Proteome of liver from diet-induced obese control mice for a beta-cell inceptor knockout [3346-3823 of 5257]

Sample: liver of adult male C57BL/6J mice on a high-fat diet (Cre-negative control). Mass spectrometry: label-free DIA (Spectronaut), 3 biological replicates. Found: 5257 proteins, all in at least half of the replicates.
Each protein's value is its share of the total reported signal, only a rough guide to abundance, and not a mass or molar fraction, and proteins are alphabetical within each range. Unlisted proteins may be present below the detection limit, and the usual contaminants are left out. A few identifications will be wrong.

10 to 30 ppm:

| gene name | description |
| --- | --- |
| 2200002D01Rik | RIKEN cDNA 2200002D01 gene |
| Aasdhppt | L-aminoadipate-semialdehyde dehydrogenase-phosphopantetheinyl transferase |
| Abca1 | Phospholipid-transporting ATPase ABCA1 |
| Abca7 | ATP-binding cassette sub-family A member 7 |
| Abhd10 | Palmitoyl-protein thioesterase ABHD10, mitochondrial |
| Abi1 | Abl interactor 1 |
| Acbd3 | Golgi resident protein GCP60 |
| Acsl3 | Fatty acid CoA ligase Acsl3 |
| Adam23 | Disintegrin and metalloproteinase domain-containing protein 23 |
| Add1 | Isoform of Q9QYC0, Aldolase_II domain-containing protein |
| Afg1l | AFG1-like ATPase |
| Aftph | Aftiphilin |
| Aga | N(4)-(beta-N-acetylglucosaminyl)-L-asparaginase |
| Ahctf1 | Protein ELYS |
| Ahcyl1 | S-adenosylhomocysteine hydrolase-like protein 1 |
| Aip | AH receptor-interacting protein |
| Akap1 | A-kinase anchor protein 1, mitochondrial |
| Alg14 | UDP-N-acetylglucosamine transferase subunit ALG14 |
| Alkbh3 | Alpha-ketoglutarate-dependent dioxygenase alkB homolog 3 |
| Alkbh5 | RNA demethylase ALKBH5 |
| Als2cl | Isoform of Q60I26, VPS9 domain-containing protein |
| Amy2a5 | Pancreatic alpha-amylase 2a5 |
| Angel2 | Protein angel homolog 2 |
| Ank2 | Ankyrin-2 |
| Ano6 | Anoctamin-6 |
| Apol9b | Apolipoprotein L 9b |
| Arap1 | Arf-GAP with Rho-GAP domain, ANK repeat and PH domain-containing protein 1 |
| Arap3 | Arf-GAP with Rho-GAP domain, ANK repeat and PH domain-containing protein 3 |
| Arhgef2 | Rho guanine nucleotide exchange factor 2 |
| Arid1b | AT-rich interactive domain-containing protein 1B |
| Arsg | Arylsulfatase G |
| Asap2 | Arf-GAP with SH3 domain, ANK repeat and PH domain-containing protein 2 |
| Asns | Asparagine synthetase [glutamine-hydrolyzing] |
| Aspscr1 | Tether containing UBX domain for GLUT4 |
| Atad2b | Bromo domain-containing protein |
| Atg16l1 | Autophagy-related protein 16-1 |
| Atg2b | Autophagy-related protein 2 homolog B |
| Atp1b3 | Sodium/potassium-transporting ATPase subunit beta-3 |
| Atp6ap1 | V-type proton ATPase subunit S1 |
| Atp6v1d | V-type proton ATPase subunit D |
| Atp6v1h | V-type proton ATPase subunit H |
| Atxn2 | Ataxin-2 |
| B3glct | Beta-1,3-glucosyltransferase |
| B4galnt1 | Beta-1,4 N-acetylgalactosaminyltransferase 1 |
| Bcap29 | B-cell receptor-associated protein 29 |
| Bnip3l | BCL2/adenovirus E1B 19 kDa protein-interacting protein 3-like |
| Bsg | Basigin |
| Bsn | Protein bassoon |
| Bzw1 | eIF5-mimic protein 2 |
| C2cd2l | Phospholipid transfer protein C2CD2L |
| Cacul1 | CDK2-associated and cullin domain-containing protein 1 |
| Camk2d | Calcium/calmodulin-dependent protein kinase type II subunit delta |
| Camsap2 | Calmodulin-regulated spectrin-associated protein 2 |
| Capn7 | Calpain-7 |
| Cavin2 | Caveolae-associated protein 2 |
| Ccar2 | Cell cycle and apoptosis regulator protein 2 |
| Ccdc90b | Coiled-coil domain-containing protein 90B, mitochondrial |
| Ccm2 | Cerebral cavernous malformations protein 2 homolog |
| Cdc37 | Hsp90 co-chaperone Cdc37 |
| Cdc42ep1 | Isoform of Q91W92, CRIB domain-containing protein |
| Cdc42ep2 | Cdc42 effector protein 2 |
| Cdipt | CDP-diacylglycerol--inositol 3-phosphatidyltransferase |
| Cdkal1 | Threonylcarbamoyladenosine tRNA methylthiotransferase |
| Cebpa | CCAAT/enhancer-binding protein alpha |
| Cemip2 | Cell surface hyaluronidase |
| Chid1 | Chitinase domain-containing protein 1 |
| Chordc1 | Cysteine and histidine-rich domain-containing protein 1 |
| Chuk | Inhibitor of nuclear factor kappa-B kinase subunit alpha |
| Ciapin1 | Anamorsin |
| Ckap4 | Cytoskeleton-associated protein 4 |
| Cmah | Cytidine monophosphate-N-acetylneuraminic acid hydroxylase |
| Cnp | 2',3'-cyclic-nucleotide 3'-phosphodiesterase |
| Cntfr | Ciliary neurotrophic factor receptor subunit alpha |
| Cobl | Protein cordon-bleu |
| Cobll1 | Cordon-bleu protein-like 1 |
| Cog1 | Conserved oligomeric Golgi complex subunit 1 |
| Col6a5 | Collagen alpha-5(VI) chain |
| Commd2 | COMM domain-containing protein 2 |
| Cops5 | COP9 signalosome complex subunit 5 |
| Cpd | Carboxypeptidase D |
| Cpeb2 | Cytoplasmic polyadenylation element-binding protein 2 |
| Cpsf7 | Cleavage and polyadenylation specificity factor subunit 7 |
| Csf1r | Macrophage colony-stimulating factor 1 receptor |
| Ctc1 | CST complex subunit CTC1 |
| Ctnnbl1 | Beta-catenin-like protein 1 |
| Ctr9 | RNA polymerase-associated protein CTR9 homolog |
| Ctrb1 | Chymotrypsinogen B |
| Ctsl | Procathepsin L |
| Cul5 | Cullin-5 |
| Cyb5r1 | NADH-cytochrome b5 reductase 1 |
| Cygb | Cytoglobin |
| Cyrib | CYFIP-related Rac1 interactor B |
| Dab2 | Disabled homolog 2 |
| Dars2 | Aspartate--tRNA ligase, mitochondrial |
| Dbnl | Drebrin-like protein |
| Dcaf5 | DDB1- and CUL4-associated factor 5 |
| Dcn | Decorin |
| Dctn3 | Dynactin subunit 3 |
| Ddah2 | Putative hydrolase DDAH2 |
| Ddhd1 | Isoform of Q80YA3, DDHD domain-containing protein |
| Ddrgk1 | DDRGK domain-containing protein 1 |
| Ddx20 | Probable ATP-dependent RNA helicase DDX20 |
| Ddx24 | ATP-dependent RNA helicase DDX24 |
| Ddx46 | Probable ATP-dependent RNA helicase DDX46 |
| Dennd10 | DENN domain-containing protein 10 |
| Dennd1a | DENN domain-containing protein 1A |
| Dhx29 | ATP-dependent RNA helicase DHX29 |
| Dip2a | Disco-interacting protein 2 homolog A |
| Dnajb1 | DnaJ homolog subfamily B member 1 |
| Dnajb12 | DnaJ homolog subfamily B member 12 |
| Dnajb2 | DnaJ homolog subfamily B member 2 |
| Dnmt1 | DNA (cytosine-5)-methyltransferase 1 |
| Dock6 | Dedicator of cytokinesis protein 6 |
| Dock7 | Dedicator of cytokinesis protein 7 |
| Dtnb | Dystrobrevin beta |
| Dtymk | Thymidylate kinase |
| Dus3l | tRNA-dihydrouridine(47) synthase [NAD(P)(+)]-like |
| Dusp12 | Dual specificity protein phosphatase 12 |
| Eef2k | Eukaryotic elongation factor 2 kinase |
| Eif2s3y | Eukaryotic translation initiation factor 2 subunit 3, Y-linked |
| Emc7 | Endoplasmic reticulum membrane protein complex subunit 7 |
| Emc9 | ER membrane protein complex subunit 9 |
| ENSMUSG00000116563 | Predicted gene, 56451 |
| Epb41l4b | Isoform of Q9JMC8, FERM domain-containing protein |
| Ercc2 | General transcription and DNA repair factor IIH helicase subunit XPD |
| Erh | Enhancer of rudimentary homolog |
| Erlec1 | Endoplasmic reticulum lectin 1 |
| Evi5l | Rab-GAP TBC domain-containing protein |
| Exoc5 | Exocyst complex component 5 |
| Exosc3 | Exosome complex component RRP40 |
| Fbxo4 | F-box only protein 4 |
| Fkbpl | FK506-binding protein-like |
| Flot1 | Flotillin-1 |
| Fmo4 | Dimethylaniline monooxygenase [N-oxide-forming] 4 |
| Fnbp1l | Formin-binding protein 1-like |
| Foxred1 | FAD-dependent oxidoreductase domain-containing protein 1 |
| Fpgs | Folylpolyglutamate synthase, mitochondrial |
| Fto | Alpha-ketoglutarate-dependent dioxygenase FTO |
| Fxr1 | RNA-binding protein FXR1 |
| Gabpa | GA-binding protein alpha chain |
| Galnt2 | Polypeptide N-acetylgalactosaminyltransferase 2 |
| Gatm | Glycine amidinotransferase, mitochondrial |
| Gcc1 | GRIP and coiled-coil domain-containing protein 1 |
| Gde1 | Glycerophosphodiester phosphodiesterase 1 |
| Gemin4 | Gem (Nuclear organelle) associated protein 4 |
| Gga3 | ADP-ribosylation factor-binding protein GGA3 |
| Glipr2 | Golgi-associated plant pathogenesis-related protein 1 |
| Glmp | Glycosylated lysosomal membrane protein |
| Gltpd2 | Glycolipid transfer protein domain-containing protein 2 |
| Golga2 | Golgin subfamily A member 2 |
| Golgb1 | Golgi autoantigen, golgin subfamily b, macrogolgin 1 |
| Gpkow | G-patch domain and KOW motifs-containing protein |
| Gpr107 | Protein GPR107 |
| Gramd2b | GRAM domain-containing protein 2B |
| Grb7 | Growth factor receptor-bound protein 7 |
| Grip2 | Isoform of G3XA20, Glutamate receptor-interacting protein 2 |
| Gtf2e1 | General transcription factor IIE subunit 1 |
| H2-K1 | H-2 class I histocompatibility antigen, K-B alpha chain |
| Hars1 | Histidine--tRNA ligase, cytoplasmic |
| Hbs1l | HBS1-like protein |
| Hdac10 | Polyamine deacetylase HDAC10 |
| Hdgf | Hepatoma-derived growth factor |
| Heatr1 | HEAT repeat-containing protein 1 |
| Heca | Headcase domain-containing protein |
| Hectd3 | E3 ubiquitin-protein ligase HECTD3 |
| Hemk2 | Methyltransferase HEMK2 |
| Hmgb3 | High mobility group protein B3 |
| Hnrnph3 | Isoform of D3Z3N4, Heterogeneous nuclear ribonucleoprotein H3 |
| Hnrnpul1 | Heterogeneous nuclear ribonucleoprotein U-like protein 1 |
| Hp1bp3 | Heterochromatin protein 1-binding protein 3 |
| Hspa13 | Heat shock 70 kDa protein 13 |
| Hspa14 | Heat shock 70 kDa protein 14 |
| Hycc1 | Hyccin |
| Ifitm3 | Interferon-induced transmembrane protein 3 |
| Igf2r | Cation-independent mannose-6-phosphate receptor |
| Ighv1-52 | Ig-like domain-containing protein |
| Igkv1-110 | Ig-like domain-containing protein |
| Igkv1-135 | Ig-like domain-containing protein |
| Igkv4-59 | Ig kappa chain V-VI region NQ2-17.4.1 |
| Igkv5-39 | Ig-like domain-containing protein |
| Ikbkg | NF-kappa-B essential modulator |
| Il1rap | Interleukin-1 receptor accessory protein |
| Ilf2 | Interleukin enhancer-binding factor 2 |
| Inpp5f | Phosphatidylinositide phosphatase SAC2 |
| Ints4 | Integrator complex subunit 4 |
| Ip6k1 | Inositol hexakisphosphate kinase 1 |
| Iqsec1 | Isoform of Q8R0S2, SEC7 domain-containing protein |
| Irak4 | Interleukin-1 receptor-associated kinase 4 |
| Irgq | Immunity-related GTPase family Q protein |
| Itih1 | Inter-alpha-trypsin inhibitor heavy chain H1 |
| Itsn2 | Intersectin-2 |
| Jup | Junction plakoglobin |
| Kalrn | Kalirin |
| Khdrbs1 | KH domain-containing, RNA-binding, signal transduction-associated protein 1 |
| Kiaa0513 | Uncharacterized protein KIAA0513 |
| Kif13a | Kinesin-like protein KIF13A |
| Kif13b | Kinesin family member 13B |
| Kif5c | Kinesin heavy chain isoform 5C |
| Klc1 | Isoform of O88447, Kinesin light chain |
| Lama4 | Laminin subunit alpha-4 |
| Larp4b | La-related protein 4B |
| Ldhb | L-lactate dehydrogenase B chain |
| Lemd2 | LEM domain-containing protein 2 |
| Lgals3 | Galectin-3 |
| Lgals8 | Galectin-8 |
| Lmo7 | LIM domain only 7 |
| Lpin2 | Phosphatidate phosphatase LPIN2 |
| Lrba | Lipopolysaccharide-responsive and beige-like anchor protein |
| Lrpap1 | Alpha-2-macroglobulin receptor-associated protein |
| Lsg1 | Large subunit GTPase 1 homolog |
| Lsm6 | U6 snRNA-associated Sm-like protein LSm6 |
| Lsm8 | U6 snRNA-associated Sm-like protein LSm8 |
| Lsr | Lipolysis-stimulated lipoprotein receptor |
| Ltn1 | E3 ubiquitin-protein ligase listerin |
| Magi1 | Membrane-associated guanylate kinase, WW and PDZ domain-containing protein 1 |
| Man2b2 | Epididymis-specific alpha-mannosidase |
| Maoa | Amine oxidase [flavin-containing] A |
| Map1b | Microtubule-associated protein 1B |
| Map2k1 | Dual specificity mitogen-activated protein kinase kinase 1 |
| Map2k4 | Dual specificity mitogen-activated protein kinase kinase 4 |
| Map4k5 | Mitogen-activated protein kinase kinase kinase kinase 5 |
| Mcfd2 | Multiple coagulation factor deficiency protein 2 homolog |
| Mcm10 | Protein MCM10 homolog |
| Med1 | Mediator of RNA polymerase II transcription subunit 1 |
| Mepce | 7SK snRNA methylphosphate capping enzyme |
| Mettl2 | tRNA N(3)-cytidine methyltransferase METTL2 |
| Mfn1 | Mitofusin-1 |
| Mink1 | Misshapen-like kinase 1 |
| Mios | GATOR2 complex protein MIOS |
| Mkln1 | Muskelin |
| Mlkl | Mixed lineage kinase domain-like protein |
| Mocs2 | Molybdopterin synthase catalytic subunit |
| Mrpl42 | Large ribosomal subunit protein mL42 |
| Mrps31 | Small ribosomal subunit protein mS31 |
| Mta3 | Metastasis-associated protein MTA3 |
| Mtcl1 | Microtubule cross-linking factor 1 |
| Mterf2 | Transcription termination factor 2, mitochondrial |
| Mtmr10 | Myotubularin-related protein 10 |
| N4bp2l1 | NEDD4-binding protein 2-like 1 |
| Naa20 | N-alpha-acetyltransferase 20 |
| Naa25 | N-alpha-acetyltransferase 25, NatB auxiliary subunit |
| Naa40 | N-alpha-acetyltransferase 40 |
| Nadk | NAD kinase |
| Nadsyn1 | Glutamine-dependent NAD(+) synthetase |
| Nasp | Nuclear autoantigenic sperm protein |
| Nbea | Neurobeachin |
| Ncam1 | Neural cell adhesion molecule 1 |
| Ncbp1 | Nuclear cap-binding protein subunit 1 |
| Nckipsd | NCK-interacting protein with SH3 domain |
| Ndc1 | Nucleoporin NDC1 |
| Nedd4l | E3 ubiquitin-protein ligase NEDD4-like |
| Nek7 | Serine/threonine-protein kinase Nek7 |
| Nemf | Ribosome quality control complex subunit NEMF |
| Nf1 | Neurofibromin |
| Nfxl1 | RING-type domain-containing protein |
| Ngef | Ephexin-1 |
| Nherf2 | Na(+)/H(+) exchange regulatory cofactor NHE-RF2 |
| Nhsl1 | NHS-like protein 1 |
| Niban2 | Protein Niban 2 |
| Nmnat1 | Nicotinamide/nicotinic acid mononucleotide adenylyltransferase 1 |
| Nol11 | Nucleolar protein 11 |
| Notch2 | Neurogenic locus notch homolog protein 2 |
| Nqo1 | NAD(P)H dehydrogenase [quinone] 1 |
| Nrp1 | Neuropilin-1 |
| Ntpcr | Cancer-related nucleoside-triphosphatase homolog |
| Nudcd1 | NudC domain-containing protein 1 |
| Nudt2 | Bis(5'-nucleosyl)-tetraphosphatase [asymmetrical] |
| Nup133 | Nuclear pore complex protein Nup133 |
| Nup214 | Nuclear pore complex protein Nup214 |
| Nup54 | Nuclear pore complex protein Nup54 |
| Nxf1 | Nuclear RNA export factor 1 |
| Oga | Protein O-GlcNAcase |
| Ogfr | Opioid growth factor receptor |
| Osbpl2 | Oxysterol-binding protein-related protein 2 |
| Otud6b | Deubiquitinase OTUD6B |
| Oxr1 | Oxidation resistance protein 1 |
| Pak3 | Serine/threonine-protein kinase PAK 3 |
| Pak4 | Serine/threonine-protein kinase PAK 4 |
| Pam16 | Mitochondrial import inner membrane translocase subunit TIM16 |
| Papola | Poly(A) polymerase alpha |
| Pard6b | Partitioning defective 6 homolog beta |
| Pdgfrb | Platelet-derived growth factor receptor beta |
| Pdhx | Pyruvate dehydrogenase protein X component, mitochondrial |
| Pdia2 | Protein disulfide-isomerase A2 |
| Pds5a | Sister chromatid cohesion protein PDS5 homolog A |
| Pdzd8 | PDZ domain-containing protein 8 |
| Pea15 | Astrocytic phosphoprotein PEA-15 |
| Pfdn1 | Prefoldin subunit 1 |
| Pgghg | Protein-glucosylgalactosylhydroxylysine glucosidase |
| Pi4k2a | Phosphatidylinositol 4-kinase type 2-alpha |
| Pik3c2a | Phosphatidylinositol 4-phosphate 3-kinase C2 domain-containing subunit alpha |
| Pikfyve | 1-phosphatidylinositol 3-phosphate 5-kinase |
| Pitpnc1 | Cytoplasmic phosphatidylinositol transfer protein 1 |
| Pitpnm2 | Membrane-associated phosphatidylinositol transfer protein 2 |
| Pkp4 | Plakophilin-4 |
| Plaa | Phospholipase A-2-activating protein |
| Pld1 | Isoform of Q9Z280, Phospholipase |
| Plekhf2 | Pleckstrin homology domain-containing family F member 2 |
| Plpp6 | Polyisoprenoid diphosphate/phosphate phosphohydrolase PLPP6 |
| Plxnb1 | Plexin-B1 |
| Plxnd1 | Plexin-D1 |
| Pnpla7 | Patatin-like phospholipase domain-containing protein 7 |
| Ppig | Peptidyl-prolyl cis-trans isomerase G |
| Ppil2 | RING-type E3 ubiquitin-protein ligase PPIL2 |
| Ppm1l | Protein phosphatase 1L |
| Ppp1cc | Isoform of P63087, Serine/threonine-protein phosphatase |
| Ppp2r5d | Isoform of Q7TNL5, Serine/threonine-protein phosphatase 2A 56 kDa regulatory subunit |
| Ppp3cb | Serine/threonine-protein phosphatase 2B catalytic subunit beta isoform |
| Ppp4r4 | Serine/threonine-protein phosphatase 4 regulatory subunit 4 |
| Prkaca | cAMP-dependent protein kinase catalytic subunit alpha |
| Prkacb | cAMP-dependent protein kinase catalytic subunit beta |
| Prkag2 | 5'-AMP-activated protein kinase subunit gamma-2 |
| Prkar1b | cAMP-dependent protein kinase type I-beta regulatory subunit |
| Prkci | Protein kinase C iota type |
| Pros1 | Vitamin K-dependent protein S |
| Prrc2b | Isoform of Q7TPM1, BAT2_N domain-containing protein |
| Psmd10 | 26S proteasome non-ATPase regulatory subunit 10 |
| Pspc1 | Paraspeckle component 1 |
| Ptbp2 | Polypyrimidine tract-binding protein 2 |
| Ptgs1 | Prostaglandin G/H synthase 1 |
| Ptpn23 | Tyrosine-protein phosphatase non-receptor type 23 |
| Ptprc | Receptor-type tyrosine-protein phosphatase C |
| Ptprd | Receptor-type tyrosine-protein phosphatase delta |
| Ptprg | Receptor-type tyrosine-protein phosphatase gamma |
| Ptprk | Receptor-type tyrosine-protein phosphatase kappa |
| Pum2 | Pumilio homolog 2 |
| Qrsl1 | Glutamyl-tRNA(Gln) amidotransferase subunit A, mitochondrial |
| R3hdm1 | R3H domain-containing 1 |
| Rab30 | Ras-related protein Rab-30 |
| Rab31 | Ras-related protein Rab-31 |
| Rab3gap1 | Rab3 GTPase-activating protein catalytic subunit |
| Rab5c | Ras-related protein Rab-5C |
| Rabgap1 | Rab GTPase-activating protein 1 |
| Rabgef1 | Rab5 GDP/GTP exchange factor |
| Rad23b | UV excision repair protein RAD23 homolog B |
| Ralgapa2 | Ral GTPase-activating protein subunit alpha-2 |
| Rapgef4 | Rap guanine nucleotide exchange factor 4 |
| Rasa1 | RAS p21 protein activator 1 |
| Rasa3 | Ras GTPase-activating protein 3 |
| Rbm15 | RNA-binding protein 15 |
| Rbm27 | RNA-binding protein 27 |
| Rdh13 | Retinol dehydrogenase 13 |
| Rhpn2 | Rhophilin-2 |
| Rint1 | RAD50-interacting protein 1 |
| Ripk1 | Receptor-interacting serine/threonine-protein kinase 1 |
| Rmnd5a | E3 ubiquitin-protein ligase RMND5A |
| Rnaset2a/Rnaset2b | Ribonuclease T2-A |
| Rnf123 | E3 ubiquitin-protein ligase RNF123 |
| Rnf181 | E3 ubiquitin-protein ligase RNF181 |
| Rnf213 | E3 ubiquitin-protein ligase RNF213 |
| Rnf31 | E3 ubiquitin-protein ligase RNF31 |
| Rnps1 | RNA-binding protein with serine-rich domain 1 |
| Rpa2 | Replication protein A 32 kDa subunit |
| Rpe | Ribulose-phosphate 3-epimerase |
| Rpp40 | Ribonuclease P protein subunit p40 |
| Rps27l | Small ribosomal subunit protein eS27-like |
| Rps6kb1 | Ribosomal protein S6 kinase beta-1 |
| Rps6kb2 | Ribosomal protein S6 kinase beta-2 |
| Rras | Ras-related protein R-Ras |
| Rrp12 | RRP12-like protein |
| S100a1 | Isoform of P56565, Protein S100 |
| S100a10 | Protein S100-A10 |
| Sart1 | U4/U6.U5 tri-snRNP-associated protein 1 |
| Sbf1 | Myotubularin-related protein 5 |
| Scap | Sterol regulatory element-binding protein cleavage-activating protein |
| Scyl1 | Isoform of Q9EQC5, Protein kinase domain-containing protein |
| Sdsl | Serine dehydratase-like |
| Septin5 | Isoform of Q9Z2Q6, Septin-5 |
| Septin8 | Isoform of Q8CHH9, Septin-type G domain-containing protein |
| Serpina10 | Protein Z-dependent protease inhibitor |
| Serpina11 | Isoform of Q8CIE0, SERPIN domain-containing protein |
| Serpina3n | Isoform of Q91WP6, Serine protease inhibitor A3N |
| Sf3a1 | Splicing factor 3A subunit 1 |
| Sgpp1 | Sphingosine-1-phosphate phosphatase 1 |
| Sh3glb2 | Endophilin-B2 |
| Sipa1 | Signal-induced proliferation-associated protein 1 |
| Sirt3 | NAD-dependent protein deacetylase sirtuin-3 |
| Sirt4 | NAD-dependent protein lipoamidase sirtuin-4, mitochondrial |
| Slc12a4 | Solute carrier family 12 member 4 |
| Slc22a23 | Solute carrier family 22 member 23 |
| Slc25a51 | Mitochondrial nicotinamide adenine dinucleotide transporter SLC25A51 |
| Slc35d1 | Nucleotide sugar transporter SLC35D1 |
| Smarcb1 | SWI/SNF-related matrix-associated actin-dependent regulator of chromatin subfamily B member 1 |
| Smim11 | Small integral membrane protein 11 |
| Smpd1 | Sphingomyelin phosphodiesterase |
| Snrpa | U1 small nuclear ribonucleoprotein A |
| Snrpf | Small nuclear ribonucleoprotein F |
| Snx33 | Sorting nexin-33 |
| Sort1 | Sortilin |
| Spart | Spartin |
| Sptlc1 | Serine palmitoyltransferase 1 |
| Srebf1 | Sterol regulatory element-binding protein 1 |
| Srp14 | Signal recognition particle 14 kDa protein |
| Srp72 | Isoform of F8VQC1, Signal recognition particle subunit SRP72 |
| Srpk1 | SRSF protein kinase 1 |
| Srpk2 | SRSF protein kinase 2 |
| Ssh3 | Protein phosphatase Slingshot homolog 3 |
| Stat1 | Signal transducer and activator of transcription 1 |
| Stk25 | Serine/threonine-protein kinase 25 |
| Sumf2 | Inactive C-alpha-formylglycine-generating enzyme 2 |
| Sumo3 | Small ubiquitin-related modifier 3 |
| Syk | Tyrosine-protein kinase SYK |
| Tbc1d2b | TBC1 domain family member 2B |
| Tbc1d4 | TBC1 domain family member 4 |
| Tbl3 | Transducin beta-like protein 3 |
| Tcf25 | Ribosome quality control complex subunit TCF25 |
| Tcof1 | Treacle protein |
| Tdrkh | Tudor and KH domain-containing protein |
| Tex2 | Testis-expressed protein 2 |
| Tfrc | Transferrin receptor protein 1 |
| Tiprl | TIP41-like protein |
| Tmco1 | Calcium load-activated calcium channel |
| Tmem132a | Transmembrane protein 132A |
| Tmem62 | Transmembrane protein 62 |
| Tmlhe | Trimethyllysine dioxygenase, mitochondrial |
| Tnpo2 | Transportin-2 |
| Tns3 | Tensin-3 |
| Tomm34 | Mitochondrial import receptor subunit TOM34 |
| Top1 | DNA topoisomerase 1 |
| Top2b | DNA topoisomerase 2-beta |
| Tor1aip1 | Torsin-1A-interacting protein 1 |
| Trafd1 | TRAF-type zinc finger domain-containing protein 1 |
| Trappc1 | Trafficking protein particle complex subunit 1 |
| Trappc13 | Trafficking protein particle complex subunit 13 |
| Trappc5 | Trafficking protein particle complex subunit 5 |
| Trim14 | Tripartite motif-containing protein 14 |
| Trim2 | Tripartite motif-containing protein 2 |
| Trip12 | E3 ubiquitin-protein ligase TRIP12 |
| Trip6 | Thyroid receptor-interacting protein 6 |
| Ttc1 | Tetratricopeptide repeat protein 1 |
| Tut7 | Terminal uridylyltransferase 7 |
| Uaca | Isoform of Q8CGB3, Uveal autoantigen with coiled-coil domains and ankyrin repeats |
| Ube2h | Ubiquitin-conjugating enzyme E2 H |
| Ube2q1 | Ubiquitin-conjugating enzyme E2 Q1 |
| Ubr1 | E3 ubiquitin-protein ligase UBR1 |
| Ubr2 | E3 ubiquitin-protein ligase UBR2 |
| Ubr5 | E3 ubiquitin-protein ligase UBR5 |
| Ubtf | Nucleolar transcription factor 1 |
| Ufsp2 | Ufm1-specific protease 2 |
| Uhrf1bp1 | Chorein_N domain-containing protein |
| Uqcc2 | Ubiquinol-cytochrome c reductase complex assembly factor 2 |
| Usp39 | Ubiquitin carboxyl-terminal hydrolase 39 |
| Vac14 | Protein VAC14 homolog |
| Vamp4 | Vesicle-associated membrane protein 4 |
| Vim | Vimentin |
| Vipas39 | Spermatogenesis-defective protein 39 homolog |
| Vps11 | Vacuolar protein sorting-associated protein 11 homolog |
| Vps18 | Vacuolar protein sorting-associated protein 18 homolog |
| Vps26c | Vacuolar protein sorting-associated protein 26C |
| Vps35l | VPS35 endosomal protein-sorting factor-like |
| Vps41 | Vacuolar protein sorting-associated protein 41 homolog |
| Vps53 | Vacuolar protein sorting-associated protein 53 homolog |
| Vrk1 | Serine/threonine-protein kinase VRK1 |
| Vta1 | Vacuolar protein sorting-associated protein VTA1 homolog |
| Vti1a | Vesicle transport through interaction with t-SNAREs homolog 1A |
| Wasf2 | Actin-binding protein WASF2 |
| Wdr18 | WD repeat-containing protein 18 |
| Wdr33 | pre-mRNA 3' end processing protein WDR33 |
| Wdr46 | WD repeat-containing protein 46 |
| Wdr6 | tRNA (34-2'-O)-methyltransferase regulator WDR6 |
| Wdr81 | WD repeat-containing protein 81 |
| Wdtc1 | WD and tetratricopeptide repeats protein 1 |
| Wnk1 | Serine/threonine-protein kinase WNK1 |
| Wwp1 | NEDD4-like E3 ubiquitin-protein ligase WWP1 |
| Xaf1 | XIAP-associated factor 1 |
| Xrn2 | 5'-3' exoribonuclease 2 |
| Yif1b | Protein YIF1B |
| Yy1 | Transcriptional repressor protein YY1 |
| Zc3h11a | Zinc finger CCCH domain-containing protein 11A |
| Zc3h18 | Zinc finger CCCH domain-containing protein 18 |
| Zc3hc1 | Zinc finger C3HC-type protein 1 |
| Zfand1 | AN1-type zinc finger protein 1 |
| Zfr | Zinc finger RNA-binding protein |
| Zmynd8 | Isoform of A2A484, Zinc finger, MYND-type-containing 8 |
| Znf592 | Zinc finger protein 592 |
| Zng1 | Zinc-regulated GTPase metalloprotein activator 1 |
| Zranb2 | Zinc finger Ran-binding domain-containing protein 2 |
| Zscan26 | Zinc finger and SCAN domain-containing protein 26 |